Title: HMGA1 – High mobility group AT-hook 1, Chlorocebus sabaeus

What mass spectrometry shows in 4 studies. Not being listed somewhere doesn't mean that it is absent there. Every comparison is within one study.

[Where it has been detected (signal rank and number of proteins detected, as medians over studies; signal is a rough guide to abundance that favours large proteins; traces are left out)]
Vero E6 cells — no. 460 of 5100 (2 studies, 390 to 540)
COS-7 cells — no. 640 of 7900 (1 study)
Vero E6 cells (Chlorocebus sabaeus with Severe acute respiratory syndrome coronavirus 2) — no. 560 of 4400 (3 studies, 160 to 1700)